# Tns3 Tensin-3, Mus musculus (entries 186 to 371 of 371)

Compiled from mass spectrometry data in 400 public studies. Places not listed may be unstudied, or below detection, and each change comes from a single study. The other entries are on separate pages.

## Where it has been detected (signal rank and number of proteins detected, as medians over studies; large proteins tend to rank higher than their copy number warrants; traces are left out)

- primary neurons: rank 5300 of 9200 (1 study)
- testis: rank 5600 of 8400 (3 studies, 3600 to 5600)

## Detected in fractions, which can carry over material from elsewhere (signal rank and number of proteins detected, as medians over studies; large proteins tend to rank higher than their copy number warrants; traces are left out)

- RAW264.7 cells, phagosomes: rank 300 of 2800 (1 study)
- liver, extracellular matrix: rank 460 of 2800 (1 study)
- primary myoblasts, cytoplasm: rank 570 of 3800 (1 study)
- lung, extracellular vesicles: rank 800 of 3600 (1 study)
- embryonic stem cells, chromatin: rank 800 of 3500 (1 study)
- lung, nuclear extract: rank 1300 of 7400 (1 study)
- embryonic stem cells, cytosol: rank 960 of 3300 (1 study)
- C2C12 cells, cytoplasm: rank 1500 of 6900 (1 study)
- early differentiated embryonic stem cells, chromatin: rank 1200 of 4200 (1 study)
- hippocampus, synaptosomes: rank 1500 of 5000 (1 study)
- bone marrow, cytoplasm: rank 2000 of 7300 (1 study)

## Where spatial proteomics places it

- cytoplasm (UniProt gives cell junction and focal adhesion): liver

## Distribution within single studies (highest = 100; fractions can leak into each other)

- mesangial cells 100, podocytes 12, glomerular endothelial cells 10
- cultured microglia 100, BV-2 cells 32, microglia 26
- spleen 100, lung 71, stomach 31, small intestine 27, down to subcutaneous white adipose tissue 13
- sciatic nerve 100, dorsal root ganglion 46, dorsal spinal cord 16, paw skin 11
- cerebellum 100, tectum 56, septum 50, striatum 48, down to frontal cortex 38
- fractions of 4T1 cells: small extracellular vesicles 100, blebbisomes 56, large extracellular vesicles 46, motile vesicles 40, down to 2800 g pellet 21

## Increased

- TLR9 ligand added vs none, in wild-type B cells stimulated with anti-IgM and anti-CD40 [splenic CD23+ B cells from mice, purified and stimulated in vitro]: 2.1x (n=4)
- TLR9 ligand added vs none, in Rock1 knockout B cells stimulated with anti-IgM and anti-CD40 [splenic CD23+ B cells from mice, purified and stimulated in vitro]: 2.1x (n=4)
- anti-CD40 (40 h) vs naive [B cells purified from lymph nodes of adult C57BL/6 mice]: 1.7x (n=3)
- anti-IgM (40 h) vs naive [B cells purified from lymph nodes of adult C57BL/6 mice]: 3.7x (n=3)
- anti-IgM + anti-CD40 (40 h) vs naive [B cells purified from lymph nodes of adult C57BL/6 mice]: 4.4x (n=3)
- blastocyst vs full-grown oocyte [blastocysts from C57BL/6J female x PWK/PhJ male mice, cultured in vitro from 8-cell embryos vs full-grown oocytes of C57BL/6J female mice]: quantified only in Blastocyst (n=2)
- insulin glargine vs vehicle, in Atm knockout [cerebellum of adult mice]: 1.7x (n=3)
- 24 h of epiblast-like cell induction vs untreated [mouse embryonic stem cells (E14TG2a) differentiated towards epiblast-like cells]: 2.6x (n=4)
- serum/LIF steady state vs 2iL ground state [mouse E14Tg2a embryonic stem cells]: 2.1x (n=3)
- 2iL to serum/LIF for 1 day vs 2iL [mouse E14Tg2a embryonic stem cells]: 3.8x (n=3)
- 2iL to serum/LIF for 3 days vs 2iL [mouse E14Tg2a embryonic stem cells]: 1.5x (n=3)
- CHIR99021 only (PD0325901 withdrawn) for 1 day vs 2iL [mouse E14Tg2a embryonic stem cells]: 4.8x (n=3)
- CHIR99021 only (PD0325901 withdrawn) for 3 days vs 2iL [mouse E14Tg2a embryonic stem cells]: 3.8x (n=3)
- medium from Atg7 knockout adipocytes vs medium from wild type adipocytes, both on high-fat diet [medium conditioned for 24 h by gonadal white adipose tissue adipocytes from high-fat-diet-fed mice]: 1.5x (n=4)
- ethanol vs untreated, in wild-type cells [mouse kidney medullary (KM) cells]: 3.2x (n=3)
- MC38 liver metastases vs intact liver [decellularized and ECM-enriched liver of C57BL/6 mice]: 16x (n=4)
- hepatocyte-specific Atg7 knockout vs control [cytoplasmic fraction of livers from 3-month-old C57BL/6 mice]: 3.1x
- hepatocyte Atg7 knockout with p62 S351A vs control [cytoplasmic fraction of livers from 3-month-old C57BL/6 mice]: 2.3x
- lorlatinib vs DMSO [mouse lung tumor-derived cells expressing Eml4-Alk variant 1]: 4x (n=4)
- Ndufs4 knockout vs non-targeting control [allograft tumors of mouse melanoma cells grown in C57BL/6 mice]: 1.6x (n=4)
- tirapazamine-resistant subline (kept in 5 µM tirapazamine) vs parental line [mouse MH22a hepatoma cells]: 1.4x (n=3)
- valinomycin vs vehicle [mouse NIH-3T3 fibroblasts]: quantified only in Valinomycin (n=3)
- cycloheximide vs control [mouse NIH/3T3 fibroblasts]: 1.7x (n=4)
- round spermatids vs late diplotene spermatocytes [sorted male germ cells from mouse testis]: 9x (n=3)
- old vs young [back skin of mice]: 1.4x (n=4)
- dietary restriction vs ad libitum feeding [small intestinal crypts of young mice]: 2.4x (n=4)
- zygotene vs leptotene spermatocytes [sorted male germ cells from mouse testis]: 1.8x (n=3)

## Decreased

- rapamycin vs no rapamycin, both with anti-IgM + anti-CD40 + IL-4 [primary B cells from mouse lymph nodes, activated in culture]: 5.6x (n=3)
- LPS and IL-4 (24 h) vs naive [CD19+ B cells sorted from lymph nodes of adult C57BL/6 mice]: 1.9x (n=3)
- wild-type C. rodentium-attached cells (6 dpi) vs uninfected [EpCAM+ colonic epithelial cells sorted from distal colon of C57BL/6 mice]: 1.9x (n=3)
- CRM12 C. rodentium-attached cells (6 dpi) vs uninfected [EpCAM+ colonic epithelial cells sorted from distal colon of C57BL/6 mice]: 2x (n=3)
- ZNG1 mutant vs wild type, both with Beng50 [cultured mouse cells with mutant ZNG1 vs cultured mouse cells with wild-type ZNG1]: 2.5x (n=4)
- day 3 vs day 0 of reprogramming, wild-type [mouse embryonic fibroblasts and early iPSC colonies during reprogramming with Yamanaka factors]: 2.1x (n=3)
- 72 h of epiblast-like cell induction vs untreated [mouse embryonic stem cells (E14TG2a) differentiated towards epiblast-like cells]: 3x (n=4)
- epiblast-like cells (48 h differentiation) vs naive embryonic stem cells, both wild type [epiblast-like cells differentiated for 48 h from mouse J1 embryonic stem cells vs naive mouse J1 embryonic stem cells cultured in 2i/LIF]: 2x (n=3)
- 72 h vs 0 h [mouse embryonic stem cell-derived gastruloids]: 2.1x (n=3)
- 96 h vs 0 h [mouse embryonic stem cell-derived gastruloids]: 1.8x (n=3)
- 120 h vs 0 h [mouse embryonic stem cell-derived gastruloids]: 1.8x (n=3)
- 48 h vs 0 h [mouse embryonic stem cell-derived gastruloids]: 1.8x (n=3)
- heterozygous Chchd10 mutant knock-in vs wild type [heart tissue of mice]: 1.6x (n=4)
- 6-AN/Cys@ZIF-8 (24 h) vs untreated [mouse Hepa1-6 hepatoma cells]: 1.8x (n=4)
- day 4 neutrophils vs day 0 progenitors, control cells [neutrophils differentiated from mouse Hoxb8 cells for 4 days vs mouse Hoxb8 cell-derived progenitors, before differentiation]: 1.7x (n=3)
- p62 T352A knock-in vs p62 wild type, both with hepatocyte Atg7 knockout [cytoplasmic fraction of livers from 3-month-old C57BL/6 mice]: 2.3x
- bleomycin vs saline, in Vcan heterozygous mice [lung tissue of mice]: 1.7x (n=3)
- Erk1 R84H vs wild-type Erk1, day 3 [NIH3T3 mouse fibroblast stable clones expressing human Erk1]: 1.8x (n=3)
- 24 h 2D culture of primary hepatocytes vs whole liver [primary hepatocytes isolated from liver of adult male C57BL/6NTac mice and 2D-cultured vs liver of adult male C57BL/6NTac mice]: 1.8x (n=8)
- ERK inhibitor (24 h) vs DMSO [primary myoblasts isolated from mouse gastrocnemius muscle and expanded in culture]: 11x (n=3)
- cold (5 °C) vs thermoneutral (30 °C), 3 weeks [subcutaneous white adipose tissue of male C57BL/6J mice]: 1.6x (n=5)
- high-fat diet vs control diet [visceral white adipose tissue of adult male C57BL/6 mice]: 2.9x (n=6)
- high-fat diet in low responders vs control diet [visceral white adipose tissue of adult male C57BL/6 mice]: 1.7x (n=6)

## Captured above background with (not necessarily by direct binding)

- astrocyte TurboID pull-down vs tdTomato control pull-down, both PBS-injected [streptavidin pull-downs of biotinylated proteins from cortex of adult mice with astrocyte-specific AAV expression]: 5.2x (n=3)
- astrocyte TurboID pull-down vs tdTomato control pull-down, both LPS-injected [streptavidin pull-downs of biotinylated proteins from cortex of adult mice with astrocyte-specific AAV expression]: 10x (n=3)
- FLAG-Eif4a2 PTC pull-down vs empty FLAG vector [anti-FLAG pull-downs from Eif4a2-knockout mouse embryonic stem cells]: 2.7x (n=3)
- BirA*-FAK proximity labelling vs BirA* control [streptavidin pull-downs of biotinylated proteins from mouse im-PSC-C2 pancreatic fibroblasts]: 23x (n=3)
- BirA*-GIT1 proximity labelling vs BirA* alone [streptavidin pull-downs of biotinylated proteins from mouse im-PSC-C2 pancreatic fibroblasts]: 9.3x (n=3)
- BirA*-ILK proximity labelling vs BirA* control [streptavidin pull-downs of biotinylated proteins from mouse im-PSC-C2 pancreatic fibroblasts]: 170x (n=3)
- BirA*-LPP proximity labelling vs BirA* alone [streptavidin pull-downs of biotinylated proteins from mouse im-PSC-C2 pancreatic fibroblasts]: 13x (n=3); this study has 6 more such comparisons

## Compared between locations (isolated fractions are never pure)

- MoVes vs small EVs [extracellular vesicles from mouse 4T1 breast cancer cells]: 2.3x lower (n=3)
- cerebellum vs frontal cortex [Mus musculus]: 2.6x higher (n=8)
- dorsal spinal cord vs dorsal root ganglia [Mus musculus]: 2.9x lower (n=6)
- BFP-positive vs reporter-negative cells [FACS-sorted cells from mouse embryonic stem cell-derived gastruloids]: 2.5x higher (n=3)
- kidney vs brain [Mus musculus]: 2.1x higher (n=2)
- kidney vs brain [Mus musculus]: 1.4x higher (n=2)
- left atrium vs left ventricle [heart tissue of mice]: 1.8x higher (n=3)
- Lgr5-high cells vs Lgr5-low cells [Mus musculus]: 1.7x higher (n=12)
- lung vs liver, ZT7 [Mus musculus nuclear extract]: 4.3x higher (n=3)
- lung vs liver, ZT10 [Mus musculus nuclear extract]: 5.5x higher (n=3)
- mesangial cells vs endothelial cells [Mus musculus]: 10x higher (n=5)
- pDC vs cDC1 [Mus musculus]: 2.3x lower (n=4)
- pDC vs cDC2 [Mus musculus]: 2x lower (n=4)

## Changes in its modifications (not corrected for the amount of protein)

- S1144 phosphorylation (Q5SSZ5): 24 h of epiblast-like cell induction vs untreated [mouse embryonic stem cells (E14TG2a) differentiated towards epiblast-like cells]: 4x higher (n=4)
- S1149 phosphorylation (Q5SSZ5): dexamethasone vs untreated, both unstimulated [mouse 3T3-L1 adipocytes differentiated in culture]: 2.3x lower (n=4)
- S1149 phosphorylation (Q5SSZ5): 24 h of epiblast-like cell induction vs untreated [mouse embryonic stem cells (E14TG2a) differentiated towards epiblast-like cells]: 3.1x higher (n=4)
- S1436 phosphorylation (Q5SSZ5): TNF vs untreated, both insulin-stimulated [mouse 3T3-L1 adipocytes differentiated in culture]: 2.7x higher (n=4)
- S1436 phosphorylation (Q5SSZ5): HBSS starvation (1 h) vs fed DMEM, in ULK1-re-expressing cells [ULK1/ULK2 double knockout mouse embryonic fibroblasts]: 1.7x higher (n=5)
- S1436 phosphorylation (Q5SSZ5): etoposide (0.5 µM, 4 h) vs untreated [mouse embryonic stem cells grown in SILAC medium]: 1.6x lower (n=2)
- S1436 phosphorylation (Q5SSZ5): day 3 vs day 1 after plating, wild-type Erk1 [mouse NIH3T3 cell clones stably expressing human Erk1]: 2.6x lower (n=3)
- S332 phosphorylation (Q5SSZ5): Fgfr2 lacking exon 18 overexpression vs GFP [mouse NMuMG mammary epithelial cells stably expressing the indicated construct]: 2.2x lower (n=4)
- S332 phosphorylation (Q5SSZ5): Fgfr2 lacking exon 18 vs full-length Fgfr2 [mouse NMuMG mammary epithelial cells stably expressing the indicated construct]: 1.8x lower (n=4)
- S332 phosphorylation (Q5SSZ5): Fgfr2 lacking exon 18 fused to Bicc1 vs full-length Fgfr2 fused to Bicc1 [mouse NMuMG mammary epithelial cells stably expressing the indicated construct]: 2.5x lower (n=3)
- S361 phosphorylation (Q5SSZ5): dexamethasone vs untreated, both insulin-stimulated [mouse 3T3-L1 adipocytes differentiated in culture]: 1.5x lower (n=4)
- S370 phosphorylation (Q5SSZ5): BCNU and auranofin (2 h) vs untreated, both without insulin [3T3-L1 adipocytes differentiated in culture from fibroblasts]: 2.9x higher (n=4)
- S370 phosphorylation (UID118769): 1 Gy X-rays vs unirradiated, 4 h after irradiation, in Xrcc5 (Ku80) knockout cells [Xrcc5 (Ku80) knockout mouse IB10 embryonic stem cells]: 2.4x higher (n=4)
- S370 phosphorylation (Q5SSZ5): Fgfr2 lacking exon 18 vs full-length Fgfr2 [mouse NMuMG mammary epithelial cells stably expressing the indicated construct]: 1.7x lower (n=4)
- S370 phosphorylation (Q5SSZ5): Fgfr2 lacking exon 18 fused to Bicc1 vs full-length Fgfr2 fused to Bicc1 [mouse NMuMG mammary epithelial cells stably expressing the indicated construct]: 2.6x lower (n=3)
- S437 phosphorylation (Q5SSZ5): 1 h of epiblast-like cell induction vs untreated [mouse embryonic stem cells (E14TG2a) differentiated towards epiblast-like cells]: 3.4x lower (n=4)
- S437 phosphorylation (Q5SSZ5): 72 h of epiblast-like cell induction vs untreated [mouse embryonic stem cells (E14TG2a) differentiated towards epiblast-like cells]: 9.4x lower (n=4)
- S440 phosphorylation (Q5SSZ5): 72 h of epiblast-like cell induction vs untreated [mouse embryonic stem cells (E14TG2a) differentiated towards epiblast-like cells]: quantified only in 0 min (n=4)
- S571 phosphorylation (Q5SSZ5): etoposide (0.5 µM, 4 h) vs untreated [mouse embryonic stem cells grown in SILAC medium]: 1.6x higher (n=2)
- S571 phosphorylation (Q5SSZ5): Fgfr2 lacking exon 18 overexpression vs GFP [mouse NMuMG mammary epithelial cells stably expressing the indicated construct]: 1.7x lower (n=4)
- S571 phosphorylation (Q5SSZ5): Fgfr2 lacking exon 18 fused to Bicc1 vs full-length Fgfr2 fused to Bicc1 [mouse NMuMG mammary epithelial cells stably expressing the indicated construct]: 2.3x lower (n=3)
- S648 phosphorylation (Q5SSZ5): etoposide (0.5 µM, 4 h) vs untreated [mouse embryonic stem cells grown in SILAC medium]: 1.7x higher (n=2)
- S686 phosphorylation (Q5SSZ5): 450 mOsm/l medium vs 350 mOsm/l control, both at 37 °C [quiescent primary lung fibroblasts from mice, grown to confluence in culture]: 1.3x higher (n=2)
- S686 phosphorylation (Q5SSZ5): Fgfr2 lacking exon 18 overexpression vs GFP [mouse NMuMG mammary epithelial cells stably expressing the indicated construct]: 2.1x lower (n=4)
- S686 phosphorylation (Q5SSZ5): Fgfr2 lacking exon 18 vs full-length Fgfr2 [mouse NMuMG mammary epithelial cells stably expressing the indicated construct]: 2.1x lower (n=4)
- S686 phosphorylation (Q5SSZ5): Fgfr2 lacking exon 18 fused to Bicc1 vs full-length Fgfr2 fused to Bicc1 [mouse NMuMG mammary epithelial cells stably expressing the indicated construct]: 2.7x lower (n=3)
- S690 phosphorylation (Q5SSZ5): 24 h of epiblast-like cell induction vs untreated [mouse embryonic stem cells (E14TG2a) differentiated towards epiblast-like cells]: 4.9x higher (n=4)
- S690 phosphorylation (Q5SSZ5): 72 h of epiblast-like cell induction vs untreated [mouse embryonic stem cells (E14TG2a) differentiated towards epiblast-like cells]: 2.8x lower (n=4)
- S690 phosphorylation (Q5SSZ5): 450 mOsm/l medium vs 350 mOsm/l control, both at 37 °C [quiescent primary lung fibroblasts from mice, grown to confluence in culture]: 1.4x higher (n=2)
- S690 phosphorylation (Q5SSZ5): day 3 vs day 1 after plating, Erk1 R84H [mouse NIH3T3 cell clones stably expressing human Erk1]: 3.1x higher (n=3)
- S690 phosphorylation (Q5SSZ5): Fgfr2 lacking exon 18 overexpression vs GFP [mouse NMuMG mammary epithelial cells stably expressing the indicated construct]: 2.4x lower (n=4)
- S690 phosphorylation (Q5SSZ5): Fgfr2 lacking exon 18 vs full-length Fgfr2 [mouse NMuMG mammary epithelial cells stably expressing the indicated construct]: 2.2x lower (n=4)
- S690 phosphorylation (Q5SSZ5): Fgfr2 lacking exon 18 fused to Bicc1 vs full-length Fgfr2 fused to Bicc1 [mouse NMuMG mammary epithelial cells stably expressing the indicated construct]: 2.5x lower (n=3)
- S745 phosphorylation (Q5SSZ5): insulin stimulation vs no insulin, both untreated [3T3-L1 adipocytes differentiated in culture from fibroblasts]: 2.6x higher (n=4)
- S745 phosphorylation (Q5SSZ5): insulin (100 nM, 10 min) vs no insulin, in control cells [mouse 3T3-L1 adipocytes differentiated in culture]: 5x higher (n=6)
- S745 phosphorylation (Q5SSZ5): insulin (100 nM, 10 min) vs no insulin, in dexamethasone-treated cells [mouse 3T3-L1 adipocytes differentiated in culture]: quantified only in dex insulin (n=4)
- S745 phosphorylation (Q5SSZ5): insulin (100 nM, 10 min) vs no insulin, in MPQ-treated cells [mouse 3T3-L1 adipocytes differentiated in culture]: 10x higher (n=4)
- S745 phosphorylation (Q5SSZ5): insulin (100 nM, 10 min) vs no insulin, in antimycin A-treated cells [mouse 3T3-L1 adipocytes differentiated in culture]: 9.4x higher (n=4); this study has 2 more such comparisons
- S745 phosphorylation (Q5SSZ5): 5 min of epiblast-like cell induction vs untreated [mouse embryonic stem cells (E14TG2a) differentiated towards epiblast-like cells]: 22x higher (n=4)
- S745 phosphorylation (Q5SSZ5): 30 min of epiblast-like cell induction vs untreated [mouse embryonic stem cells (E14TG2a) differentiated towards epiblast-like cells]: 17x higher (n=4)
- S745 phosphorylation (Q5SSZ5): 4OHT induction of cRAF-ErT2 (2 h) vs non-induced, both with DMSO [Erk1-knockout, Erk2-null mouse embryonic stem cells expressing analogue-sensitive Erk2 Q103A and inducible cRAF-ErT2]: 3.8x higher (n=3)
- S745 phosphorylation (Q5SSZ5): 1-NM-PP1 vs DMSO pretreatment, both with 4OHT induction [Erk1-knockout, Erk2-null mouse embryonic stem cells expressing analogue-sensitive Erk2 Q103A and inducible cRAF-ErT2]: 2.8x lower (n=3)
- S745 phosphorylation (Q5SSZ5): 32 °C vs 37 °C, both in 350 mOsm/l medium [quiescent primary lung fibroblasts from mice, grown to confluence in culture]: 2.2x lower (n=2)
- S752 phosphorylation (Q5SSZ5): dexamethasone vs untreated, both insulin-stimulated [mouse 3T3-L1 adipocytes differentiated in culture]: 1.6x lower (n=4)
- S752 phosphorylation (Q5SSZ5): TNF vs untreated, both insulin-stimulated [mouse 3T3-L1 adipocytes differentiated in culture]: 1.6x higher (n=4)
- S752 phosphorylation (Q5SSZ5): dexamethasone vs untreated, both unstimulated [mouse 3T3-L1 adipocytes differentiated in culture]: 2.1x lower (n=4)
- S752 phosphorylation (Q5SSZ5): human ULK1 re-expression vs vector control, both starved in HBSS [ULK1/ULK2 double knockout mouse embryonic fibroblasts]: 1.7x lower (n=5)
- S752 phosphorylation (Q5SSZ5): 5 min of epiblast-like cell induction vs untreated [mouse embryonic stem cells (E14TG2a) differentiated towards epiblast-like cells]: 3.9x higher (n=4)
- S752 phosphorylation (Q5SSZ5): 72 h of epiblast-like cell induction vs untreated [mouse embryonic stem cells (E14TG2a) differentiated towards epiblast-like cells]: 8.2x lower (n=4)
- S752 phosphorylation (Q5SSZ5): day 3 vs day 1 after plating, Erk1 R84H [mouse NIH3T3 cell clones stably expressing human Erk1]: 3.3x lower (n=3)
- S752 phosphorylation (Q5SSZ5): Fgfr2 lacking exon 18 overexpression vs GFP [mouse NMuMG mammary epithelial cells stably expressing the indicated construct]: 2.1x lower (n=4)
- S769 phosphorylation (Q5SSZ5): 4OHT induction of cRAF-ErT2 (2 h) vs non-induced, both with DMSO [Erk1-knockout, Erk2-null mouse embryonic stem cells expressing analogue-sensitive Erk2 Q103A and inducible cRAF-ErT2]: 2.7x higher (n=3)
- S769 phosphorylation (Q5SSZ5): 1-NM-PP1 vs DMSO pretreatment, both with 4OHT induction [Erk1-knockout, Erk2-null mouse embryonic stem cells expressing analogue-sensitive Erk2 Q103A and inducible cRAF-ErT2]: 1.9x lower (n=3)
- S769 phosphorylation (Q5SSZ5): pilocarpine-induced status epilepticus vs mock treatment, both 24 h after, diazepam given to both [hippocampus of adult male C57BL/6N mice]: 1.4x higher (n=4)
- S769 phosphorylation (Q5SSZ5): 450 mOsm/l medium vs 350 mOsm/l control, both at 37 °C [quiescent primary lung fibroblasts from mice, grown to confluence in culture]: 1.6x higher (n=2)
- S769 phosphorylation (Q5SSZ5): Fgfr2 lacking exon 18 overexpression vs GFP [mouse NMuMG mammary epithelial cells stably expressing the indicated construct]: 1.7x lower (n=4)
- S769 phosphorylation (Q5SSZ5): Fgfr2 lacking exon 18 vs full-length Fgfr2 [mouse NMuMG mammary epithelial cells stably expressing the indicated construct]: 1.7x lower (n=4)
- S769 phosphorylation (Q5SSZ5): Fgfr2 lacking exon 18 fused to Bicc1 vs full-length Fgfr2 fused to Bicc1 [mouse NMuMG mammary epithelial cells stably expressing the indicated construct]: 2.3x lower (n=3)
- S844 phosphorylation (Q5SSZ5): 4OHT induction of cRAF-ErT2 (2 h) vs non-induced, both with DMSO [Erk1-knockout, Erk2-null mouse embryonic stem cells expressing analogue-sensitive Erk2 Q103A and inducible cRAF-ErT2]: 1.4x higher (n=3)
- S844 phosphorylation (Q5SSZ5): 1-NM-PP1 vs DMSO pretreatment, both with 4OHT induction [Erk1-knockout, Erk2-null mouse embryonic stem cells expressing analogue-sensitive Erk2 Q103A and inducible cRAF-ErT2]: 1.5x lower (n=3)
- S844 phosphorylation (Q5SSZ5): 450 mOsm/l medium vs 350 mOsm/l control, both at 37 °C [quiescent primary lung fibroblasts from mice, grown to confluence in culture]: 1.3x higher (n=2)
- S860 phosphorylation (Q5SSZ5): 72 h of epiblast-like cell induction vs untreated [mouse embryonic stem cells (E14TG2a) differentiated towards epiblast-like cells]: 2.7x lower (n=4)
- S860 phosphorylation (Q5SSZ5): etoposide (0.5 µM, 4 h) vs untreated [mouse embryonic stem cells grown in SILAC medium]: 2.1x lower (n=2)
- S871 phosphorylation (Q5SSZ5): 72 h of epiblast-like cell induction vs untreated [mouse embryonic stem cells (E14TG2a) differentiated towards epiblast-like cells]: 8.8x lower (n=4)
- S894 phosphorylation (Q5SSZ5): HBSS starvation (1 h) vs fed DMEM, in ULK1-re-expressing cells [ULK1/ULK2 double knockout mouse embryonic fibroblasts]: 2.1x lower (n=5)
- S894 phosphorylation (Q5SSZ5): full-length Fgfr2 overexpression vs GFP [mouse NMuMG mammary epithelial cells stably expressing the indicated construct]: 1.9x higher (n=4)
- S894 phosphorylation (Q5SSZ5): Fgfr2 lacking exon 18 overexpression vs GFP [mouse NMuMG mammary epithelial cells stably expressing the indicated construct]: 5.3x higher (n=4)
- S894 phosphorylation (Q5SSZ5): Fgfr2 lacking exon 18 vs full-length Fgfr2 [mouse NMuMG mammary epithelial cells stably expressing the indicated construct]: 2.7x higher (n=4)
- S934 phosphorylation (Q5SSZ5): insulin (100 nM, 10 min) vs no insulin, in antimycin A-treated cells [mouse 3T3-L1 adipocytes differentiated in culture]: 1.6x higher (n=4)
- S934 phosphorylation (Q5SSZ5): dexamethasone vs untreated, both insulin-stimulated [mouse 3T3-L1 adipocytes differentiated in culture]: 1.7x higher (n=4)
- S934 phosphorylation (Q5SSZ5): TNF vs untreated, both insulin-stimulated [mouse 3T3-L1 adipocytes differentiated in culture]: 2.1x higher (n=4)
- S934 phosphorylation (Q5SSZ5): dexamethasone vs untreated, both unstimulated [mouse 3T3-L1 adipocytes differentiated in culture]: 1.7x higher (n=4)
- S934 phosphorylation (Q5SSZ5): HBSS starvation (1 h) vs fed DMEM, in ULK1-re-expressing cells [ULK1/ULK2 double knockout mouse embryonic fibroblasts]: 1.7x higher (n=5)
- S946 phosphorylation (Q5SSZ5): 32 °C vs 37 °C, both in 350 mOsm/l medium [quiescent primary lung fibroblasts from mice, grown to confluence in culture]: 1.9x higher (n=2)
- S946 phosphorylation (Q5SSZ5): Fgfr2 lacking exon 18 overexpression vs GFP [mouse NMuMG mammary epithelial cells stably expressing the indicated construct]: 1.5x lower (n=4)
- S946 phosphorylation (Q5SSZ5): Fgfr2 lacking exon 18 fused to Bicc1 vs full-length Fgfr2 fused to Bicc1 [mouse NMuMG mammary epithelial cells stably expressing the indicated construct]: 1.6x lower (n=3)
- T410 phosphorylation (Q5SSZ5): Fgfr2 lacking exon 18 overexpression vs GFP [mouse NMuMG mammary epithelial cells stably expressing the indicated construct]: 2.3x lower (n=4)
- T410 phosphorylation (Q5SSZ5): Fgfr2 lacking exon 18 vs full-length Fgfr2 [mouse NMuMG mammary epithelial cells stably expressing the indicated construct]: 2x lower (n=4)
- T410 phosphorylation (Q5SSZ5): Fgfr2 lacking exon 18 fused to Bicc1 vs full-length Fgfr2 fused to Bicc1 [mouse NMuMG mammary epithelial cells stably expressing the indicated construct]: 1.9x lower (n=3)
- T632 phosphorylation (Q5SSZ5): 72 h of epiblast-like cell induction vs untreated [mouse embryonic stem cells (E14TG2a) differentiated towards epiblast-like cells]: quantified only in 0 min (n=4)
- T632 phosphorylation (Q5SSZ5): etoposide (0.5 µM, 4 h) vs untreated [mouse embryonic stem cells grown in SILAC medium]: 2.1x lower (n=2)
- T632 phosphorylation (Q5SSZ5): Fgfr2 lacking exon 18 overexpression vs GFP [mouse NMuMG mammary epithelial cells stably expressing the indicated construct]: quantified only in GFP control (n=4)
- Y1368 phosphotyrosine (Q5SSZ5): Fgfr2 lacking exon 18 vs full-length Fgfr2 [mouse NMuMG mammary epithelial cells stably expressing the indicated construct]: 2.8x lower (n=3)
- Y354 phosphorylation (Q5SSZ5): Fgfr2 lacking exon 18 overexpression vs GFP [mouse NMuMG mammary epithelial cells stably expressing the indicated construct]: 1.7x lower (n=4)
- Y354 phosphotyrosine (Q5SSZ5): Fgfr2 lacking exon 18 vs full-length Fgfr2 [mouse NMuMG mammary epithelial cells stably expressing the indicated construct]: 7.2x lower (n=3)
- Y579 phosphotyrosine (Q5SSZ5): Fgfr2 lacking exon 18 vs full-length Fgfr2 [mouse NMuMG mammary epithelial cells stably expressing the indicated construct]: 5.5x lower (n=3)
- Y584 phosphorylation (Q5SSZ5): full-length Fgfr2 overexpression vs GFP [mouse NMuMG mammary epithelial cells stably expressing the indicated construct]: 1.6x higher (n=4)
- Y584 phosphorylation (Q5SSZ5): Fgfr2 lacking exon 18 vs full-length Fgfr2 [mouse NMuMG mammary epithelial cells stably expressing the indicated construct]: 2.3x lower (n=4)
- Y601 phosphorylation (Q5SSZ5): Fgfr2 lacking exon 18 overexpression vs GFP [mouse NMuMG mammary epithelial cells stably expressing the indicated construct]: 1.7x lower (n=4)
- Y601 phosphorylation (Q5SSZ5): Fgfr2 lacking exon 18 vs full-length Fgfr2 [mouse NMuMG mammary epithelial cells stably expressing the indicated construct]: 2.5x lower (n=4)
- Y773 phosphorylation (Q5SSZ5): 4OHT induction of cRAF-ErT2 (2 h) vs non-induced, both with DMSO [Erk1-knockout, Erk2-null mouse embryonic stem cells expressing analogue-sensitive Erk2 Q103A and inducible cRAF-ErT2]: 1.8x lower (n=3)
- Y773 phosphorylation (Q5SSZ5): 1-NM-PP1 vs DMSO pretreatment, both with 4OHT induction [Erk1-knockout, Erk2-null mouse embryonic stem cells expressing analogue-sensitive Erk2 Q103A and inducible cRAF-ErT2]: 1.6x higher (n=3)
- Y773 phosphorylation (Q5SSZ5): full-length Fgfr2 overexpression vs GFP [mouse NMuMG mammary epithelial cells stably expressing the indicated construct]: 2x higher (n=4)
- Y773 phosphorylation (Q5SSZ5): Fgfr2 lacking exon 18 vs full-length Fgfr2 [mouse NMuMG mammary epithelial cells stably expressing the indicated construct]: 1.7x lower (n=4)
- Y849 phosphotyrosine (Q5SSZ5): Fgfr2 lacking exon 18 vs full-length Fgfr2 [mouse NMuMG mammary epithelial cells stably expressing the indicated construct]: 5.2x lower (n=3)
- Y856 phosphotyrosine (Q5SSZ5): Fgfr2 lacking exon 18 vs full-length Fgfr2 [mouse NMuMG mammary epithelial cells stably expressing the indicated construct]: 4.3x lower (n=3)